# DNAJB1, DnaJ homolog subfamily B member 1, Homo sapiens [P25685] (entries 1 to 262 of 1049)

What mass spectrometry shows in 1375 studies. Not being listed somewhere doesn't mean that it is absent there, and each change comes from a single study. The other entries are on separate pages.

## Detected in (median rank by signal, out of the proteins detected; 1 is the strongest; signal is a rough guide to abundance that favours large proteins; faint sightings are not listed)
* HFFF2 cells (Homo sapiens with Human betaherpesvirus 5)	#210 of 6800 (1 study)
* germinal vesicle oocytes	#240 of 6000 (1 study)
* 2-cell embryo	#250 of 6100 (1 study)
* LNCaP AI cells	#350 of 6700 (1 study)
* oocytes	#190 of 1900 (1 study)
* SNU-C5 cells (Homo sapiens with Escherichia coli)	#420 of 9100 (1 study)
* HEK293A cells	#290 of 4400 (1 study)
* SNU-C5 cells	#400 of 8000 (1 study)
* HaCaT cells (Homo sapiens with Human alphaherpesvirus 1)	#380 of 5800 (1 study)
* K029A cells	#410 of 6600 (1 study)
* colon cancer cells	#400 of 6100 (1 study)
* fibroblasts (Homo sapiens with human cytomegalovirus)	#420 of 6600 (1 study)
* AC16 cells (Homo sapiens with Severe acute respiratory syndrome coronavirus 2)	#360 of 4400 (1 study)
* telencephalic organoids	#430 of 5900 (1 study)
* skin organoid epidermis	#470 of 7100 (1 study)
* KM12L4a cells	#420 of 5600 (1 study)
* gingival fibroblasts (Homo sapiens with Human alphaherpesvirus 1)	#410 of 5200 (1 study)
* OV81.2 cells	#490 of 7200 (1 study)
* RKO cells	#430 of 5200 (9 studies, middle half 380 to 500)
* MEL202 R625G-DEG cells	#540 of 7900 (1 study)
* OKF6/TERT1 cells	#390 of 4100 (1 study)
* H441 cells	#540 of 7600 (3 studies, 500 to 690)
* Panc 10.05 cells	#460 of 5500 (1 study)
* SK-N-BE(2) cells (Homo sapiens with Human alphaherpesvirus 3)	#480 of 5600 (1 study)
* SEM cells	#580 of 8100 (1 study)
* mammary epithelial and breast cancer cell lines	#430 of 4300 (1 study)
* MD55A3 cells	#580 of 7700 (1 study)
* SK-BR-3 cells	#500 of 5600 (3 studies, 340 to 860)
* blastocyst	#510 of 5800 (1 study)
* pancreatic neuroendocrine neoplasm	#560 of 7000 (1 study)
* Huh7 cells (Homo sapiens with SARS coronavirus)	#540 of 6500 (1 study)
* MNT-1 cells	#520 of 5800 (2 studies, 440 to 590)
* MIA PaCa-2 cells	#490 of 5100 (13 studies, middle half 420 to 700)
* MDA-MB-436 cells	#280 of 1600 (1 study)
* NALM-6 cells	#620 of 8100 (1 study)
* low-grade serous ovarian carcinoma cell lines	#510 of 5500 (1 study)
* urothelial cells	#610 of 7500 (1 study)
* KMS-34 cells	#480 of 4700 (1 study)
* bronchial epithelial cells (Homo sapiens with Severe acute respiratory syndrome-related coronavirus)	#520 of 5400 (1 study)
* RS4;11 cells	#540 of 5800 (1 study)
* trophectoderm-like cells	#660 of 8600 (1 study)
* glioma stem cells	#600 of 7000 (3 studies, 130 to 780)
* ABC-1 cells	#420 of 3300 (1 study)
* testis	#460 of 3900 (2 studies, 290 to 630)
* bronchial epithelial cells (Homo sapiens with Severe acute respiratory syndrome coronavirus 2)	#550 of 5400 (1 study)
* A549 cells (Homo sapiens with Simian adenovirus Y25 with Severe acute respiratory syndrome coronavirus 2)	#600 of 6400 (1 study)
* PSN1 cells	#710 of 8900 (1 study)
* tumor	#600 of 6200 (1 study)
* HCT116 cells	#550 of 5100 (34 studies, middle half 460 to 660)
* urothelial cells (Homo sapiens with BK polyomavirus)	#670 of 7500 (1 study)
* SK-MEL-147 cells	#690 of 8000 (1 study)
* BxPC-3 cells	#450 of 3300 (3 studies, 440 to 910)
* stem cell-derived cerebral organoids	#590 of 5600 (1 study)
* MDA-MB-468 cells	#600 of 5600 (5 studies, 370 to 880)
* GSC456 glioblastoma stem cells	#670 of 7000 (1 study)
* OE33 cells	#540 of 4600 (2 studies, 430 to 660)
* BT-474 cells	#610 of 5800 (4 studies, 400 to 760)
* CD4+CCR6+ T cells	#570 of 5000 (1 study)
* esophagus	#430 of 2800 (6 studies, 150 to 1200)
* SW1990 cells	#680 of 7000 (1 study)
* luminal progenitor cells	#620 of 5800 (1 study)
* SW480 cells	#660 of 6500 (9 studies, middle half 610 to 660)
* OVSAHO cells	#580 of 5000 (1 study)
* colorectal cancer organoids	#660 of 6200 (3 studies, 580 to 1400)
* MEG-01 cells	#720 of 7300 (2 studies, 520 to 910)
* OE19 cells	#480 of 3200 (1 study)
* QBI-293 cells	#700 of 7000 (1 study)
* Kasumi-1 cells	#570 of 4500 (3 studies, 470 to 970)
* GP2d cells	#670 of 6200 (1 study)
* hTERT RPE-1 cells	#720 of 7100 (3 studies, 710 to 1100)
* WM239A cells	#740 of 7200 (1 study)
* MDA-MB-231-LM2 cells	#660 of 5600 (1 study)
* UT-7 cells	#680 of 5900 (1 study)
* H1299 cells	#750 of 7300 (3 studies, 200 to 1100)
* cholangiocytes	#760 of 7500 (1 study)
* KM12 cells	#670 of 5500 (2 studies, 600 to 740)
* jejunal enteroids	#740 of 6700 (1 study)
* HFFF-TERT fibroblasts (Homo sapiens with Human betaherpesvirus 5)	#760 of 7000 (2 studies, 510 to 1000)
* LPS141 cells	#750 of 6600 (1 study)
* RD cells (Homo sapiens with Enterovirus A71)	#470 of 2600 (1 study)
* Jurkat cells	#700 of 5600 (19 studies, middle half 600 to 980)
* iPSC-derived astrocytes (Homo sapiens with JC polyomavirus)	#820 of 7600 (1 study)
* SK-MEL-28 cells	#790 of 7000 (2 studies, 560 to 1000)
* Huh7 cells (Homo sapiens with MERS coronavirus)	#780 of 6900 (1 study)
* lymphoma cell lines	#910 of 9100 (1 study)
* MAST109 cells	#890 of 8700 (1 study)
* cultured cancer cells	#870 of 8300 (1 study)
* ovarian clear cell carcinoma cells	#740 of 6100 (1 study)
* NCI-H660 cells	#930 of 9500 (1 study)
* skin tumor	#770 of 6500 (1 study)
* embryoid bodies	#820 of 7200 (1 study)
* keratinocytes	#610 of 4100 (6 studies, 460 to 950)
* KCNR cells	#900 of 8700 (1 study)
* intrahepatic cholangiocarcinoma cell lines	#500 of 2700 (1 study)
* WM-266-4 cells	#480 of 2500 (1 study)
* Mast97 cells	#910 of 8700 (1 study)
* KM12C cells	#810 of 6800 (1 study)
* OECM-1 cells	#800 of 6700 (1 study)
* AGS cells	#720 of 5300 (3 studies, 380 to 740)
* 1321N1 cells	#1000 of 11000 (1 study)
* intestinal organoid monolayers (Homo sapiens with microbial community)	#790 of 6300 (1 study)
* A549 cells	#780 of 6200 (29 studies, middle half 650 to 1000)
* Flp-In T-REx 293 cells	#910 of 8300 (1 study)
* OCI-Ly1 cells	#880 of 7900 (1 study)
* AC16 cells	#800 of 6500 (2 studies, 560 to 1000)
* N/TERT keratinocytes	#690 of 4700 (1 study)
* Panc-1 cells	#750 of 5600 (8 studies, middle half 630 to 950)
* VL-17A cells	#790 of 6100 (1 study)
* aortic smooth muscle cells	#730 of 5300 (1 study)
* SCC61 cells	#580 of 3300 (1 study)
* infected red blood cells (Plasmodium falciparum with Homo sapiens)	#440 of 1900 (1 study)
* SK-MEL-2 cells	#820 of 6600 (1 study)
* A375R cells	#760 of 5600 (1 study)
* ARPE-19 cells	#830 of 6600 (2 studies, 780 to 880)
* BT-549 cells	#790 of 5900 (4 studies, 510 to 1100)
* U937 cells	#750 of 5400 (6 studies, 580 to 1400)
* PC-3 cells	#780 of 5800 (10 studies, middle half 530 to 1100)
* naive pluripotent stem cells	#680 of 4300 (1 study)
* A549 cells (Homo sapiens with Influenza A virus)	#870 of 7100 (4 studies, 630 to 1000)
* U251 cells	#760 of 5400 (3 studies, 510 to 1100)
* SW480 and SW620 cells	#630 of 3700 (1 study)
* SK-MEL-239 cells	#710 of 4700 (1 study)
* LS180 cells	#1100 of 11000 (1 study)
* sperm	#530 of 2600 (9 studies, middle half 360 to 790)
* VM-Cub-1 cells	#510 of 2400 (1 study)
* bronchial epithelial cells	#630 of 3700 (3 studies, 580 to 950)
* pluripotent stem cells	#780 of 5600 (1 study)
* organotypic epidermis	#860 of 6700 (1 study)
* DLD-1 cells	#650 of 3800 (9 studies, middle half 570 to 930)
* LS174T cells	#730 of 4700 (2 studies, 440 to 1000)
* A2780 cells	#820 of 6100 (4 studies, 510 to 1300)
* perirhinal cortex	#740 of 4900 (1 study)
* OPM-2 cells	#960 of 8100 (1 study)
* Calu-3 cells (Homo sapiens with Severe acute respiratory syndrome coronavirus 2)	#920 of 7400 (4 studies, 530 to 990)
* NT2-D1 cells	#740 of 4800 (1 study)
* hESC-derived organoids	#900 of 7200 (1 study)
* MV4-11 cells	#850 of 6300 (6 studies, 430 to 1200)
* HEL cells	#790 of 5500 (1 study)
* TIG-3 cells	#880 of 6700 (1 study)
* neural stem cells	#980 of 8400 (2 studies, 770 to 1200)
* HepG2 cells	#820 of 5800 (21 studies, middle half 590 to 1000)
* KYSE-270 cells	#980 of 8300 (1 study)
* A549-hACE2 cells (Homo sapiens with Severe acute respiratory syndrome coronavirus 2)	#880 of 6700 (1 study)
* gastric cancer cell lines	#940 of 7500 (1 study)
* VCaP cells	#910 of 7100 (1 study)
* SKOV3-IP1 cells	#860 of 6300 (1 study)
* glioblastoma stem cells	#640 of 3400 (1 study)
* T2 cells	#750 of 4700 (1 study)
* EGI-1 cells	#830 of 5800 (1 study)
* MRC-5 cells (Homo sapiens with Simian adenovirus Y25 with Severe acute respiratory syndrome coronavirus 2)	#840 of 5900 (1 study)
* U2OS cells	#770 of 5000 (19 studies, middle half 720 to 880)
* double-positive cells	#830 of 5800 (1 study)
* C-28/I2 cells	#680 of 3800 (1 study)
* BT-20 cells	#850 of 6000 (2 studies, 830 to 870)
* A-498 cells	#800 of 5300 (2 studies, 670 to 940)
* HEL92.1.7 cells	#840 of 5800 (1 study)
* A431 cells	#860 of 6200 (4 studies, 530 to 1000)
* stratum corneum	#650 of 3500 (1 study)
* KM12SM cells	#900 of 6700 (1 study)
* SUM159PT cells	#820 of 5600 (6 studies, 490 to 1000)
* ML-2 cells	#840 of 5800 (1 study)
* A549-ACE2 cells (Homo sapiens with Severe acute respiratory syndrome-related coronavirus)	#840 of 5700 (1 study)
* Huh7 cells	#930 of 7000 (12 studies, middle half 670 to 1400)
* Hs 578T cells	#840 of 5600 (2 studies, 830 to 850)
* A549-hACE2 cells	#920 of 6700 (1 study)
* HGEK-16 gingival keratinocytes (Homo sapiens with Aggregatibacter aphrophilus)	#640 of 3300 (1 study)
* SH-SY5Y cells	#950 of 7100 (15 studies, middle half 860 to 1100)
* LS1034 cells	#1000 of 7900 (1 study)
* astrocytes	#710 of 4000 (3 studies, 690 to 1200)
* SK-N-BE(2) cells	#920 of 6600 (2 studies, 800 to 1000)
* oral squamous cell carcinoma	#770 of 4600 (1 study)
* LX-2 cells	#970 of 7300 (2 studies, 820 to 1100)
* epidermis	#540 of 2300 (3 studies, 490 to 580)
* HGEK-16 gingival keratinocytes	#630 of 3100 (1 study)
* pancreatic cancer cells	#910 of 6300 (3 studies, 760 to 2400)
* epidermis of skin equivalent	#690 of 3700 (1 study)
* MOLT-4 cells	#860 of 5600 (2 studies, 830 to 880)
* esophageal epithelium	#580 of 2500 (1 study)
* SCC13 cells	#760 of 4400 (1 study)
* mobilized peripheral blood CD34+ cells	#1100 of 8300 (1 study)
* CA1 region of hippocampus	#850 of 5300 (1 study)
* HCC1937 cells	#740 of 4100 (1 study)
* EOL-1 cells	#890 of 5900 (1 study)
* naive T cells	#860 of 5400 (1 study)
* HFFF-TERT fibroblasts (Homo sapiens with Vaccinia virus)	#980 of 6900 (2 studies, 930 to 1000)
* Ishikawa cells	#860 of 5400 (2 studies, 500 to 1200)
* LN-229 cells	#630 of 2900 (1 study)
* RPMI-8226 cells	#820 of 4900 (3 studies, 350 to 1100)
* A375 cells	#880 of 5600 (16 studies, middle half 630 to 1100)
* PL45 cells	#590 of 2500 (1 study)
* HFFF-TERT fibroblasts	#980 of 6900 (2 studies, 940 to 1000)
* A549 cells (Homo sapiens with Severe acute respiratory syndrome coronavirus 2)	#760 of 4100 (4 studies, 540 to 1200)
* HPAF-II cells	#730 of 3800 (2 studies, 630 to 830)
* head and neck squamous cell carcinoma tumor	#1100 of 9200 (1 study)
* TEX cells	#980 of 6800 (1 study)
* pancreatic tumor	#1100 of 8200 (2 studies, 1000 to 1100)
* pericytes (Homo sapiens with Human immunodeficiency virus 1 with Severe acute respiratory syndrome coronavirus 2)	#960 of 6500 (1 study)
* A431/CCKBR cells	#710 of 3500 (1 study)
* SW620 cells	#850 of 5000 (6 studies, 610 to 1000)
* prefrontal cortex	#850 of 5000 (2 studies, 720 to 990)
* HK-2 cells (Homo sapiens with Severe acute respiratory syndrome coronavirus 2)	#800 of 4300 (1 study)
* Caco-2 cells (Homo sapiens with Severe acute respiratory syndrome coronavirus 2)	#860 of 5100 (4 studies, 650 to 1000)
* iPSC-derived retinal pigment epithelium	#1100 of 7600 (1 study)
* inner foreskin	#290 of 580 (1 study)
* gingival crevicular fluid (Homo sapiens with microbial community)	#610 of 2500 (1 study)
* enteroids	#980 of 6300 (1 study)
* SKM-1 cells	#950 of 6000 (1 study)
* pericytes (Homo sapiens with Severe acute respiratory syndrome coronavirus 2)	#990 of 6500 (1 study)
* air-liquid interface bronchial epithelial cultures (Homo sapiens with Rhinovirus C)	#540 of 1900 (1 study)
* 22Rv1 cells	#880 of 5100 (8 studies, middle half 770 to 1300)
* DAOY cells	#950 of 5900 (2 studies, 840 to 1100)
* NCI-H1975 cells	#920 of 5500 (2 studies, 840 to 1000)
* NT2 cells	#970 of 6100 (2 studies, 950 to 980)
* entorhinal cortex	#860 of 4800 (1 study)
* MDA-MB-231 cells	#800 of 4100 (40 studies, middle half 610 to 1100)
* red blood cells	#360 of 840 (3 studies, 330 to 540)
* HFFF-TERT fibroblasts (Homo sapiens with human cytomegalovirus)	#950 of 5800 (1 study)
* SQ20B cells	#710 of 3200 (1 study)
* Calu-3 cells	#1100 of 7400 (2 studies, 940 to 1200)
* leukemic stem/progenitor cells	#1100 of 7800 (1 study)
* reticulocytes	#430 of 1200 (1 study)
* breast tumor	#810 of 4100 (7 studies, 620 to 1500)
* HaCaT cells	#720 of 3200 (8 studies, middle half 600 to 930)
* neurons	#960 of 5800 (1 study)
* RD cells	#1100 of 7700 (2 studies)
* K562 cells	#980 of 5900 (23 studies, middle half 850 to 1200)
* prostate cancer organoids	#1100 of 7100 (1 study)
* iPSC-derived neuronal cells	#1100 of 7600 (1 study)
* craniopharyngioma	#770 of 3600 (1 study)
* outer foreskin	#310 of 600 (1 study)
* HT-29 cells	#1100 of 7100 (6 studies, 520 to 1600)
* nasal epithelium ALI culture	#840 of 4300 (1 study)
* white matter	#1100 of 6900 (1 study)
* prostate cancer cells	#1100 of 7100 (3 studies, 410 to 2100)
* differentiated neural progenitor cells	#990 of 5900 (1 study)
* SK-OV-3 cells	#800 of 3900 (5 studies, 380 to 1500)
* RC-K8 cells	#1100 of 7800 (1 study)
* MCF10A cells	#870 of 4500 (10 studies, middle half 840 to 890)
* memory T cells	#960 of 5500 (1 study)
* CD34+ hematopoietic stem/progenitor cells	#1100 of 7000 (1 study)
* H292 cells	#530 of 1700 (1 study)
* nasal epithelium ALI culture (Homo sapiens with Severe acute respiratory syndrome coronavirus 2)	#860 of 4300 (1 study)
* BEAS-2B cells	#930 of 5100 (2 studies, 620 to 1200)
* NCI-H1568 cells	#1100 of 7200 (1 study)
* diffuse intrinsic pontine glioma cells	#670 of 2600 (1 study)
* limbal epithelial stem cells	#840 of 4100 (1 study)
* OCI-AML2 cells	#950 of 5200 (2 studies, 670 to 1200)
* OVCAR-3 cells	#1100 of 7300 (3 studies, 1000 to 1700)
* WaGa cells (Homo sapiens with Merkel cell polyomavirus)	#850 of 4200 (1 study)
* ovarian carcinoma	#870 of 4400 (1 study)
* lung adenocarcinoma cells	#1100 of 7100 (2 studies, 920 to 1300)
* SeAx cells	#780 of 3500 (1 study)
* epidermal keratinocytes	#720 of 2900 (3 studies, 570 to 1600)
* embryonic stem cells	#1100 of 7100 (6 studies, 590 to 2000)
* LP-1 cells	#1200 of 8100 (1 study)
* HGEK-16 gingival keratinocytes (Homo sapiens with Aggregatibacter aphrophilus with Aggregatibacter actinomycetemcomitans)	#760 of 3300 (1 study)
* PeTa cells	#800 of 3700 (1 study)
* T-ALL cells	#910 of 4800 (2 studies, 450 to 1400)
* SNU-423 cells	#1100 of 6600 (1 study)
* OV231 cells	#1100 of 7200 (1 study)
* KG-1 cells	#1000 of 6000 (1 study)
* metastatic pancreatic ductal adenocarcinoma tumor	#1100 of 7000 (1 study)